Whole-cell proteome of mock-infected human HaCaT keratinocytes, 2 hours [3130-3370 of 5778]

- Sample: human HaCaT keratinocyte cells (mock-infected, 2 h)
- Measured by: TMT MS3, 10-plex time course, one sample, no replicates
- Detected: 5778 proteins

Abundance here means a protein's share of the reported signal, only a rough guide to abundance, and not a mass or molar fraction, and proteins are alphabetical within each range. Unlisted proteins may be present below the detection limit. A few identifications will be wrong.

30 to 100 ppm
- AARS2 Alanine--tRNA ligase, mitochondrial
- ABCC1 Multidrug resistance-associated protein 1
- ABT1 Activator of basal transcription 1
- ACAP2 Arf-GAP with coiled-coil, ANK repeat and PH domain-containing protein 2
- ACBD6 Acyl-CoA-binding domain-containing protein 6
- ACOT11 Acyl-coenzyme A thioesterase 11
- ACSF3 Malonate--CoA ligase ACSF3, mitochondrial
- ACTR5 Actin-related protein 5
- AGPAT3 1-acyl-sn-glycerol-3-phosphate acyltransferase gamma
- AGPAT5 1-acyl-sn-glycerol-3-phosphate acyltransferase epsilon
- AKAP11 A-kinase anchor protein 11
- ANAPC5 Anaphase-promoting complex subunit 5
- ANO6 Anoctamin-6
- APIP Methylthioribulose-1-phosphate dehydratase
- ARHGEF5 Rho guanine nucleotide exchange factor 5
- ASCC1 Activating signal cointegrator 1 complex subunit 1
- ASPSCR1 Tether containing UBX domain for GLUT4
- ATF2 Cyclic AMP-dependent transcription factor ATF-2
- ATP11C Phospholipid-transporting ATPase IG
- ATP6V0A1 V-type proton ATPase 116 kDa subunit a 1
- ATP6V1B2 V-type proton ATPase subunit B, brain isoform
- ATP6V1F V-type proton ATPase subunit F
- ATR Serine/threonine-protein kinase ATR
- AURKB Aurora kinase B
- BABAM2 BRISC and BRCA1-A complex member 2
- BACC1 BPTF-associated chromatin complex component 1
- BCCIP BRCA2 and CDKN1A-interacting protein
- BRAP BRCA1-associated protein
- BRD7 Bromodomain-containing protein 7
- BRD8 Bromodomain-containing protein 8
- C11orf54 Ester hydrolase C11orf54
- C11orf98 Uncharacterized protein C11orf98
- CCDC9B Coiled-coil domain-containing protein 9B
- CCZ1B Vacuolar fusion protein CCZ1 homolog B
- CDCA2 Cell division cycle-associated protein 2
- CDK5RAP1 Mitochondrial tRNA methylthiotransferase CDK5RAP1
- CDK5RAP2 CDK5 regulatory subunit-associated protein 2
- CEMIP2 Cell surface hyaluronidase CEMIP2
- CENPE Centromere-associated protein E
- CEP85 Centrosomal protein of 85 kDa
- CHMP1B Charged multivesicular body protein 1b
- CHMP4A Charged multivesicular body protein 4a
- CHTOP Chromatin target of PRMT1 protein
- CIRBP Cold-inducible RNA-binding protein
- CLPP ATP-dependent Clp protease proteolytic subunit, mitochondrial
- CNOT4 CCR4-NOT transcription complex subunit 4
- COA3 Cytochrome c oxidase assembly factor 3 homolog, mitochondrial
- COG6 Conserved oligomeric Golgi complex subunit 6
- COMMD9 COMM domain-containing protein 9
- COQ9 Ubiquinone biosynthesis protein COQ9, mitochondrial
- COX6B1 Cytochrome c oxidase subunit 6B1
- CTSV Cathepsin L2
- DAB2IP Disabled homolog 2-interacting protein
- DAP3 Small ribosomal subunit protein mS29
- DBR1 Lariat debranching enzyme
- DDX10 Probable ATP-dependent RNA helicase DDX10
- DGKH Diacylglycerol kinase eta
- DHPS Deoxyhypusine synthase
- DHTKD1 2-oxoadipate dehydrogenase complex component E1
- DHX33 ATP-dependent RNA helicase DHX33
- DICER1 Endoribonuclease Dicer
- DLGAP4 Disks large-associated protein 4
- DMAP1 DNA methyltransferase 1-associated protein 1
- DNAJB4 DnaJ homolog subfamily B member 4
- DUS2 tRNA-dihydrouridine(20) synthase [NAD(P)+]-like
- EHMT2 Histone-lysine N-methyltransferase EHMT2
- EIF2B4 Translation initiation factor eIF2B subunit delta
- EIF3K Eukaryotic translation initiation factor 3 subunit K
- ELP2 Elongator complex protein 2
- EPHX1 Epoxide hydrolase 1
- EPN2 Epsin-2
- ERAL1 GTPase Era, mitochondrial
- ERCC2 General transcription and DNA repair factor IIH helicase subunit XPD
- ERI1 3'-5' exoribonuclease 1
- FIBP Acidic fibroblast growth factor intracellular-binding protein
- FIP1L1 Pre-mRNA 3'-end-processing factor FIP1
- FYTTD1 UAP56-interacting factor
- GABARAPL2 Gamma-aminobutyric acid receptor-associated protein-like 2
- GABPA GA-binding protein alpha chain
- GADD45GIP1 Large ribosomal subunit protein mL64
- GAK Cyclin-G-associated kinase
- GATB Glutamyl-tRNA(Gln) amidotransferase subunit B, mitochondrial
- GATC Glutamyl-tRNA(Gln) amidotransferase subunit C, mitochondrial
- GBE1 1,4-alpha-glucan-branching enzyme
- GEMIN6 Gem-associated protein 6
- GLE1 mRNA export factor GLE1
- GMEB1 Glucocorticoid modulatory element-binding protein 1
- GMEB2 Glucocorticoid modulatory element-binding protein 2
- GNAQ Guanine nucleotide-binding protein G(q) subunit alpha
- GNPAT Dihydroxyacetone phosphate acyltransferase
- GPATCH4 G patch domain-containing protein 4
- GPD1L Glycerol-3-phosphate dehydrogenase 1-like protein
- GPSM2 G-protein-signaling modulator 2
- GPX8 Probable glutathione peroxidase 8
- GRK2 Beta-adrenergic receptor kinase 1
- GTF2E1 General transcription factor IIE subunit 1
- GUF1 Translation factor GUF1, mitochondrial
- GUK1 Guanylate kinase
- HACL1 2-hydroxyacyl-CoA lyase 1
- HCCS Holocytochrome c-type synthase
- HEBP2 Heme-binding protein 2
- HELZ Probable helicase with zinc finger domain
- HELZ2 3'-5' exoribonuclease HELZ2
- HMCES Abasic site processing protein HMCES
- HSD17B8 (3R)-3-hydroxyacyl-CoA dehydrogenase
- HTT Huntingtin
- IFT81 Intraflagellar transport protein 81 homolog
- IREB2 Iron-responsive element-binding protein 2
- ITPRID2 Protein ITPRID2
- KDM3B Lysine-specific demethylase 3B
- KIF22 Kinesin-like protein KIF22
- KLK10 Kallikrein-10
- KPNA4 Importin subunit alpha-3
- LARS2 Leucine--tRNA ligase, mitochondrial
- LRIF1 Ligand-dependent nuclear receptor-interacting factor 1
- LRRC8D Volume-regulated anion channel subunit LRRC8D
- LRRC8E Volume-regulated anion channel subunit LRRC8E
- LRSAM1 E3 ubiquitin-protein ligase LRSAM1
- MAN2A1 Alpha-mannosidase 2
- MARCKSL1 MARCKS-related protein
- MECP2 Methyl-CpG-binding protein 2
- MED14 Mediator of RNA polymerase II transcription subunit 14
- MED29 Mediator of RNA polymerase II transcription subunit 29
- MEPCE 7SK snRNA methylphosphate capping enzyme
- MGAT1 Alpha-1,3-mannosyl-glycoprotein 2-beta-N-acetylglucosaminyltransferase
- MOCOS Molybdenum cofactor sulfurase
- MORC2 ATPase MORC2
- MRPS10 Small ribosomal subunit protein uS10m
- MRPS17 Small ribosomal subunit protein uS17m
- MRPS25 Small ribosomal subunit protein mS25
- MTUS1 Microtubule-associated tumor suppressor 1
- MTX3 Metaxin-3
- MVD Diphosphomevalonate decarboxylase
- MYCBP c-Myc-binding protein
- NAA25 N-alpha-acetyltransferase 25, NatB auxiliary subunit
- NCEH1 Neutral cholesterol ester hydrolase 1
- NCOA7 Nuclear receptor coactivator 7
- NCOR2 Nuclear receptor corepressor 2
- NDUFAF1 Complex I intermediate-associated protein 30, mitochondrial
- NEK7 Serine/threonine-protein kinase Nek7
- NELFB Negative elongation factor B
- NIPSNAP1 Protein NipSnap homolog 1
- NOM1 Nucleolar MIF4G domain-containing protein 1
- NUBP1 Cytosolic Fe-S cluster assembly factor NUBP1
- NUDT9 ADP-ribose pyrophosphatase, mitochondrial
- OBSL1 Obscurin-like protein 1
- ORC2 Origin recognition complex subunit 2
- ORC6 Origin recognition complex subunit 6
- OSTF1 Osteoclast-stimulating factor 1
- OTUD7B OTU domain-containing protein 7B
- PAAF1 Proteasomal ATPase-associated factor 1
- PDCD4 Programmed cell death protein 4
- PDHA1 Pyruvate dehydrogenase E1 component subunit alpha, somatic form, mitochondrial
- PDIA5 Protein disulfide-isomerase A5
- PHLDB1 Pleckstrin homology-like domain family B member 1
- PINX1 PIN2/TERF1-interacting telomerase inhibitor 1
- PLK1 Serine/threonine-protein kinase PLK1
- PLXNA2 Plexin-A2
- POLA2 DNA polymerase alpha subunit B
- POLR2G DNA-directed RNA polymerase II subunit RPB7
- POLR3E DNA-directed RNA polymerase III subunit RPC5
- PPM1A Protein phosphatase 1A
- PPP4R3B Serine/threonine-protein phosphatase 4 regulatory subunit 3B
- PQBP1 Polyglutamine-binding protein 1
- PRKAG1 5'-AMP-activated protein kinase subunit gamma-1
- PRKRA Interferon-inducible double-stranded RNA-dependent protein kinase activator A
- PRPF31 U4/U6 small nuclear ribonucleoprotein Prp31
- PRPF38A Pre-mRNA-splicing factor 38A
- RAB11FIP5 Rab11 family-interacting protein 5
- RAB4B Ras-related protein Rab-4B
- RAD23A UV excision repair protein RAD23 homolog A
- RAD51AP1 RAD51-associated protein 1
- RAPGEF6 Rap guanine nucleotide exchange factor 6
- RARS2 Probable arginine--tRNA ligase, mitochondrial
- RB1CC1 RB1-inducible coiled-coil protein 1
- RBMS1 RNA-binding motif, single-stranded-interacting protein 1
- RDH13 Retinol dehydrogenase 13
- RDH14 Retinol dehydrogenase 14
- RELA Transcription factor p65
- RHOT1 Mitochondrial Rho GTPase 1
- RIDA 2-iminobutanoate/2-iminopropanoate deaminase
- RIN1 Ras and Rab interactor 1
- RNF114 E3 ubiquitin-protein ligase RNF114
- RPUSD2 Pseudouridylate synthase RPUSD2
- RPUSD4 Pseudouridylate synthase RPUSD4, mitochondrial
- RRAGB Ras-related GTP-binding protein B
- RREB1 Ras-responsive element-binding protein 1
- RSBN1L Lysine-specific demethylase RSBN1L
- RSRC1 Serine/Arginine-related protein 53
- SAR1A Small COPII coat GTPase SAR1A
- SCO1 Protein SCO1 homolog, mitochondrial
- SENP3 Sentrin-specific protease 3
- SHC1 SHC-transforming protein 1
- SKA3 Spindle and kinetochore-associated protein 3
- SLC25A11 Mitochondrial 2-oxoglutarate/malate carrier protein
- SLFN11 Schlafen family member 11
- SLFN5 Schlafen family member 5
- SMAD2 Mothers against decapentaplegic homolog 2
- SNF8 Vacuolar-sorting protein SNF8
- SNRPD3 Small nuclear ribonucleoprotein Sm D3
- SORL1 Sortilin-related receptor
- SPAST Spastin
- SPC25 Kinetochore protein Spc25
- SPDL1 Protein Spindly
- SPIN1 Spindlin-1
- SRCAP Helicase SRCAP
- SSU72 RNA polymerase II subunit A C-terminal domain phosphatase SSU72
- STT3B Dolichyl-diphosphooligosaccharide--protein glycosyltransferase subunit STT3B
- SYTL4 Synaptotagmin-like protein 4
- TBC1D2B TBC1 domain family member 2B
- TEX30 Testis-expressed protein 30
- TGOLN2 Trans-Golgi network integral membrane protein 2
- THG1L Probable tRNA(His) guanylyltransferase
- TIMM13 Mitochondrial import inner membrane translocase subunit Tim13
- TIMM23 Mitochondrial import inner membrane translocase subunit Tim23
- TMEM126A Transmembrane protein 126A
- TOM1L1 TOM1-like protein 1
- TOR1AIP2 Torsin-1A-interacting protein 2
- TOR1B Torsin-1B
- TRAPPC13 Trafficking protein particle complex subunit 13
- TTI1 TELO2-interacting protein 1 homolog
- TUBB2A Tubulin beta-2A chain
- UBA3 NEDD8-activating enzyme E1 catalytic subunit
- UBA5 Ubiquitin-like modifier-activating enzyme 5
- UBLCP1 Ubiquitin-like domain-containing CTD phosphatase 1
- UQCRH Cytochrome b-c1 complex subunit 6, mitochondrial
- UQCRQ Cytochrome b-c1 complex subunit 8
- USP25 Ubiquitin carboxyl-terminal hydrolase 25
- USP4 Ubiquitin carboxyl-terminal hydrolase 4
- USP40 Ubiquitin carboxyl-terminal hydrolase 40
- UTP23 rRNA-processing protein UTP23 homolog
- UTP25 U3 small nucleolar RNA-associated protein 25 homolog
- VANGL1 Vang-like protein 1
- VPS28 Vacuolar protein sorting-associated protein 28 homolog
- WDR26 WD repeat-containing protein 26
- WDR73 Integrator complex assembly factor WDR73
- XPC DNA repair protein complementing XP-C cells
- XPO4 Exportin-4
- XRCC4 DNA repair protein XRCC4
- ZMAT2 Zinc finger matrin-type protein 2
- ZNF644 Zinc finger protein 644